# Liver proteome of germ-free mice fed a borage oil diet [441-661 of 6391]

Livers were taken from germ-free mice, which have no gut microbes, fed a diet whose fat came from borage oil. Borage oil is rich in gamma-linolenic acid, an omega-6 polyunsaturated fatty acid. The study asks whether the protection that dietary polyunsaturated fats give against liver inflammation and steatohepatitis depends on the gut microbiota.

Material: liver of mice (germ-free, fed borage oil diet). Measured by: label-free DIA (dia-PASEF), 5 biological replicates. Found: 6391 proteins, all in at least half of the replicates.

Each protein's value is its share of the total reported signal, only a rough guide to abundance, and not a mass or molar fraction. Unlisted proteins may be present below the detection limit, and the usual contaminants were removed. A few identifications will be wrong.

symbol,accession,description,abundance (ppm)
Hsd11b1,P50172,11-beta-hydroxysteroid dehydrogenase 1,470
Rpl22,P67984,Large ribosomal subunit protein eL22,470
Rps18,P62270,Small ribosomal subunit protein uS13,470
Eci2,Q9WUR2,Enoyl-CoA delta isomerase 2,470
Ogdh,Q60597,2-oxoglutarate dehydrogenase complex component E1,460
Rps3,P62908,Small ribosomal subunit protein uS3,460
Gys2,Q8VCB3,"Glycogen [starch] synthase, liver",460
Ugt2b17,P17717,UDP-glucuronosyltransferase 2B17,460
Myl6,Q60605,Myosin light polypeptide 6,460
Tuba4a,P68368,Tubulin alpha-4A chain,460
Txnrd1,Q9JMH6,"Thioredoxin reductase 1, cytoplasmic",460
Tbk1,Q9WUN2,Serine/threonine-protein kinase TBK1,450
Pgrmc1,O55022,Membrane-associated progesterone receptor component 1,450
Nqo2,Q9JI75,Ribosyldihydronicotinamide dehydrogenase [quinone],450
Atox1,O08997,Copper transport protein ATOX1,450
Acad10,Q8K370,Acyl-CoA dehydrogenase family member 10,450
Pdxk,Q8K183,Pyridoxal kinase,450
Mat2a,Q3THS6,S-adenosylmethionine synthase isoform type-2,450
Pa2g4,P50580,Proliferation-associated protein 2G4,450
Ybx1,P62960,Y-box-binding protein 1,450
Lrpprc,Q6PB66,"Leucine-rich PPR motif-containing protein, mitochondrial",450
Cnpy2,Q9QXT0,Protein canopy homolog 2,440
Rpl3,P27659,Large ribosomal subunit protein uL3,440
Coq9,Q8K1Z0,"Ubiquinone biosynthesis protein COQ9, mitochondrial",440
Crot,Q9DC50,Peroxisomal carnitine O-octanoyltransferase,440
Rps20,P60867,Small ribosomal subunit protein uS10,440
Syncrip,Q7TMK9,Heterogeneous nuclear ribonucleoprotein Q,440
Ptms,Q9D0J8,Parathymosin,440
Anxa6,P14824,Annexin A6,440
Mug1,P28665,Murinoglobulin-1,440
Actn4,P57780,Alpha-actinin-4,440
Psmc6,P62334,26S proteasome regulatory subunit 10B,440
Cct7,P80313,T-complex protein 1 subunit eta,430
Txnl1,Q8CDN6,Thioredoxin-like protein 1,430
Pabpc1,P29341,Polyadenylate-binding protein 1,430
Ndufa5,Q9CPP6,NADH dehydrogenase [ubiquinone] 1 alpha subcomplex subunit 5,430
Hdlbp,Q8VDJ3,Vigilin,430
Cyp2e1,Q05421,Cytochrome P450 2E1,430
Nucb1,Q02819,Nucleobindin-1,420
Lipa,Q9Z0M5,Lysosomal acid lipase/cholesteryl ester hydrolase,420
Slc25a13,Q9QXX4,"Electrogenic aspartate/glutamate antiporter SLC25A13, mitochondrial",420
Mtarc1,Q9CW42,Mitochondrial amidoxime-reducing component 1,420
Pcbp2,Q61990,Poly(rC)-binding protein 2,420
Ncl,P09405,Nucleolin,420
Arf1,P84078,ADP-ribosylation factor 1,420
Lgmn,O89017,Legumain,420
Ldhd,Q7TNG8,"Probable D-lactate dehydrogenase, mitochondrial",420
Sec23a,Q01405,Protein transport protein Sec23A,420
Pls3,Q99K51,Plastin-3,420
Eef1b,O70251,Elongation factor 1-beta,410
Ces2c,Q91WG0,Acylcarnitine hydrolase,410
Gls2,Q571F8,"Glutaminase liver isoform, mitochondrial",410
Hpx,Q91X72,Hemopexin,410
Xdh,Q00519,Xanthine dehydrogenase/oxidase,410
Ube2n,P61089,Ubiquitin-conjugating enzyme E2 N,410
Psmc5,P62196,26S proteasome regulatory subunit 8,410
Pcyt2,Q922E4,Ethanolamine-phosphate cytidylyltransferase,410
Rpl32,P62911,Large ribosomal subunit protein eL32,400
Gclc,P97494,Glutamate--cysteine ligase catalytic subunit,400
Ppib,P24369,Peptidyl-prolyl cis-trans isomerase B,400
Tubb2a,Q7TMM9,Tubulin beta-2A chain,400
Slc27a2,O35488,Long-chain fatty acid transport protein 2,400
Mtarc2,Q922Q1,Mitochondrial amidoxime reducing component 2,400
Lmna,P48678,Prelamin-A/C,400
Hprt1,P00493,Hypoxanthine-guanine phosphoribosyltransferase,400
Serpina1b,P22599,Alpha-1-antitrypsin 1-2,390
Pdhb,Q9D051,"Pyruvate dehydrogenase E1 component subunit beta, mitochondrial",390
Rpl23a,P62751,Large ribosomal subunit protein uL23,390
Ran,P62827,GTP-binding nuclear protein Ran,390
Nit1,Q8VDK1,Deaminated glutathione amidase,390
Tars1,Q9D0R2,"Threonine--tRNA ligase 1, cytoplasmic",390
Psmc2,P46471,26S proteasome regulatory subunit 7,390
Psma7,Q9Z2U0,Proteasome subunit alpha type-7,390
Ndufb4,Q9CQC7,NADH dehydrogenase [ubiquinone] 1 beta subcomplex subunit 4,390
Atp5mg,Q9CPQ8,"ATP synthase F(0) complex subunit g, mitochondrial",380
Cyp2d10,P24456,Cytochrome P450 2D10,380
Cct4,P80315,T-complex protein 1 subunit delta,380
Lgals9,O08573,Galectin-9,380
Ces1e,Q64176,Carboxylesterase 1E,380
Rpl38,Q9JJI8,Large ribosomal subunit protein eL38,380
Dlst,Q9D2G2,"Dihydrolipoyllysine-residue succinyltransferase component of 2-oxoglutarate dehydrogenase complex, mitochondrial",380
Gckr,Q91X44,Glucokinase regulatory protein,380
Clybl,Q8R4N0,"Citramalyl-CoA lyase, mitochondrial",380
Rpl17,Q9CPR4,Large ribosomal subunit protein uL22,380
Decr2,Q9WV68,"Peroxisomal 2,4-dienoyl-CoA reductase [(3E)-enoyl-CoA-producing]",380
Cox4i1,P19783,"Cytochrome c oxidase subunit 4 isoform 1, mitochondrial",370
Fggy,A2AJL3,FGGY carbohydrate kinase domain-containing protein,370
Tmt1b,Q9DD20,Thiol S-methyltransferase TMT1B,370
Pter,Q60866,N-acetyltaurine hydrolase,370
Idh3a,Q9D6R2,"Isocitrate dehydrogenase [NAD] subunit alpha, mitochondrial",370
Rpl13,P47963,Large ribosomal subunit protein eL13,370
Mmut,P16332,"Methylmalonyl-CoA mutase, mitochondrial",370
Hibch,Q8QZS1,"3-hydroxyisobutyryl-CoA hydrolase, mitochondrial",370
Cyp2f2,P33267,Cytochrome P450 2F2,370
Aebp1,Q640N1,Adipocyte enhancer-binding protein 1,360
Rab1a,P62821,Ras-related protein Rab-1A,360
Dhfr,P00375,Dihydrofolate reductase,360
Gc,P21614,Vitamin D-binding protein,360
Calm1/Calm2/Calm3,P0DP26,Calmodulin-1,360
Coq8a,Q60936,"Atypical kinase COQ8A, mitochondrial",360
Glod4,Q9CPV4,Glyoxalase domain-containing protein 4,360
Cbr1,P48758,Carbonyl reductase [NADPH] 1,360
Vapa,Q9WV55,Vesicle-associated membrane protein-associated protein A,350
Adrm1,Q9JKV1,Proteasomal ubiquitin receptor ADRM1,350
Prodh,Q9WU79,"Proline dehydrogenase 1, mitochondrial",350
Psmb3,Q9R1P1,Proteasome subunit beta type-3,350
Ola1,Q9CZ30,Obg-like ATPase 1,350
Endog,O08600,"Endonuclease G, mitochondrial",350
Gulo,P58710,L-gulonolactone oxidase,350
Hnrnpab,Q99020,Heterogeneous nuclear ribonucleoprotein A/B,350
Ppt1,O88531,Palmitoyl-protein thioesterase 1,350
Aprt,P08030,Adenine phosphoribosyltransferase,350
Stip1,Q60864,Stress-induced-phosphoprotein 1,350
H6pd,Q8CFX1,GDH/6PGL endoplasmic bifunctional protein,350
Entpd5,Q9WUZ9,Ectonucleoside triphosphate diphosphohydrolase 5,340
Acsm5,Q8BGA8,"Acyl-coenzyme A synthetase ACSM5, mitochondrial",340
Ptgr2,Q8VDQ1,Prostaglandin reductase 2,340
Sptan1,P16546,"Spectrin alpha chain, non-erythrocytic 1",340
Mccc2,Q3ULD5,"Methylcrotonoyl-CoA carboxylase beta chain, mitochondrial",340
Pck1,Q9Z2V4,"Phosphoenolpyruvate carboxykinase, cytosolic [GTP]",340
Ssb,P32067,Lupus La protein homolog,340
Lhpp,Q9D7I5,Phospholysine phosphohistidine inorganic pyrophosphate phosphatase,340
Ech1,O35459,"Delta(3,5)-Delta(2,4)-dienoyl-CoA isomerase, mitochondrial",340
Tubb5,P99024,Tubulin beta-5 chain,340
Tpp1,O89023,Tripeptidyl-peptidase 1,340
Ndufs5,Q99LY9,NADH dehydrogenase [ubiquinone] iron-sulfur protein 5,340
Rdh7,O88451,Retinol dehydrogenase 7,340
Acsm3,Q3UNX5,"Acyl-coenzyme A synthetase ACSM3, mitochondrial",330
Cbs,Q91WT9,Cystathionine beta-synthase,330
Sars1,P26638,"Serine--tRNA ligase, cytoplasmic",330
Eif2s1,Q6ZWX6,Eukaryotic translation initiation factor 2 subunit 1,330
Aldoa,P05064,Fructose-bisphosphate aldolase A,330
Cyp2a12,P56593,Cytochrome P450 2A12,330
Mgll,O35678,Monoglyceride lipase,330
Rps27l,Q6ZWY3,Small ribosomal subunit protein eS27-like,330
Amacr,O09174,Alpha-methylacyl-CoA racemase,320
Fgg,Q8VCM7,Fibrinogen gamma chain,320
Fga,E9PV24,Fibrinogen alpha chain,320
Fis1,Q9CQ92,Mitochondrial fission 1 protein,320
Cct6a,P80317,T-complex protein 1 subunit zeta,320
Arhgdia,Q99PT1,Rho GDP-dissociation inhibitor 1,320
St13,Q99L47,Hsc70-interacting protein,320
Immt,Q8CAQ8,MICOS complex subunit Mic60,320
Asah1,Q9WV54,Acid ceramidase,320
Ddx1,Q91VR5,ATP-dependent RNA helicase DDX1,320
Srsf1,Q6PDM2,Serine/arginine-rich splicing factor 1,320
Scrn3,Q3TMH2,Secernin-3,320
Iqgap2,Q3UQ44,Ras GTPase-activating-like protein IQGAP2,320
Ptges3,Q9R0Q7,Prostaglandin E synthase 3,320
Ywhab,Q9CQV8,14-3-3 protein beta/alpha,320
Trap1,Q9CQN1,"Heat shock protein 75 kDa, mitochondrial",310
Fdx1,P46656,"Adrenodoxin, mitochondrial",310
Hnrnpa1,P49312,Heterogeneous nuclear ribonucleoprotein A1,310
Rps27a,P62983,Ubiquitin-ribosomal protein eS31 fusion protein,310
Ugt1a1,Q63886,UDP-glucuronosyltransferase 1A1,310
Dhrs1,Q99L04,Dehydrogenase/reductase SDR family member 1,300
Rps26,P62855,Small ribosomal subunit protein eS26,300
Rps5,P97461,Small ribosomal subunit protein uS7,300
Chdh,Q8BJ64,"Choline dehydrogenase, mitochondrial",300
Psmd11,Q8BG32,26S proteasome non-ATPase regulatory subunit 11,300
Scly,Q9JLI6,Selenocysteine lyase,300
Bsg,P18572,Basigin,300
Slc27a5,Q4LDG0,Long-chain fatty acid transport protein 5,300
Rbp4,Q00724,Retinol-binding protein 4,300
Hnrnpu,Q8VEK3,Heterogeneous nuclear ribonucleoprotein U,300
Cox7a2,P48771,"Cytochrome c oxidase subunit 7A2, mitochondrial",300
Fech,P22315,"Ferrochelatase, mitochondrial",300
Pdlim1,O70400,PDZ and LIM domain protein 1,300
Atp5f1e,P56382,"ATP synthase F(1) complex subunit epsilon, mitochondrial",300
Rpl10,Q6ZWV3,Large ribosomal subunit protein uL16,300
Rpl28,P41105,Large ribosomal subunit protein eL28,300
Lcp1,Q61233,Plastin-2,290
Uqcrb,Q9D855,Cytochrome b-c1 complex subunit 7,290
Tgm2,P21981,Protein-glutamine gamma-glutamyltransferase 2,290
Dpyd,Q8CHR6,Dihydropyrimidine dehydrogenase [NADP(+)],290
Prodh2,Q8VCZ9,Hydroxyproline dehydrogenase,290
Rps21,Q9CQR2,Small ribosomal subunit protein eS21,290
Ndufa12,Q7TMF3,NADH dehydrogenase [ubiquinone] 1 alpha subcomplex subunit 12,290
Ndufa9,Q9DC69,"NADH dehydrogenase [ubiquinone] 1 alpha subcomplex subunit 9, mitochondrial",290
Rpl7,P14148,Large ribosomal subunit protein uL30,290
Eml2,Q7TNG5,Echinoderm microtubule-associated protein-like 2,290
Phyh,O35386,"Phytanoyl-CoA dioxygenase, peroxisomal",290
Arcn1,Q5XJY5,Coatomer subunit delta,290
Ddx17,Q501J6,Probable ATP-dependent RNA helicase DDX17,290
Tubb6,Q922F4,Tubulin beta-6 chain,290
Cyp2c54,Q6XVG2,Cytochrome P450 2C54,280
Ak4,Q9WUR9,"Adenylate kinase 4, mitochondrial",280
Cyb5r3,Q9DCN2,NADH-cytochrome b5 reductase 3,280
H2ac21,Q64522,Histone H2A type 2-B,280
Oplah,Q8K010,5-oxoprolinase,280
Psme2,P97372,Proteasome activator complex subunit 2,280
Gnpnat1,Q9JK38,Glucosamine 6-phosphate N-acetyltransferase,280
Manf,Q9CXI5,Mesencephalic astrocyte-derived neurotrophic factor,280
Tardbp,Q921F2,TAR DNA-binding protein 43,280
Acad11,Q80XL6,Acyl-CoA dehydrogenase family member 11,280
Xylb,Q3TNA1,Xylulose kinase,280
Kynu,Q9CXF0,Kynureninase,280
Ppid,Q9CR16,Peptidyl-prolyl cis-trans isomerase D,280
Vars1,Q9Z1Q9,Valine--tRNA ligase,280
Ndufa6,Q9CQZ5,NADH dehydrogenase [ubiquinone] 1 alpha subcomplex subunit 6,280
Cyp2c29,Q64458,Cytochrome P450 2C29,280
Rpl18a,P62717,Large ribosomal subunit protein eL20,270
Vcl,Q64727,Vinculin,270
Tubb4a,Q9D6F9,Tubulin beta-4A chain,270
Kars1,Q99MN1,Lysine--tRNA ligase,270
Hsp90aa1,P07901,Heat shock protein HSP 90-alpha,270
Rps9,Q6ZWN5,Small ribosomal subunit protein uS4,270
Hsd17b8,P50171,(3R)-3-hydroxyacyl-CoA dehydrogenase,270
Glyctk,Q8QZY2,Glycerate kinase,270
Sugt1,Q9CX34,Protein SGT1 homolog,270
Chchd3,Q9CRB9,MICOS complex subunit Mic19,270
Pnpo,Q91XF0,Pyridoxine-5'-phosphate oxidase,270
Ugt2a3,Q8BWQ1,UDP-glucuronosyltransferase 2A3,270
Gstt3,Q99L20,Glutathione S-transferase theta-3,270
Myh9,Q8VDD5,Myosin-9,270
Psmd3,P14685,26S proteasome non-ATPase regulatory subunit 3,270
Ganab,Q8BHN3,Neutral alpha-glucosidase AB,260
Pcbp1,P60335,Poly(rC)-binding protein 1,260
Anxa4,P97429,Annexin A4,260
Plin2,P43883,Perilipin-2,260
Lmnb1,P14733,Lamin-B1,260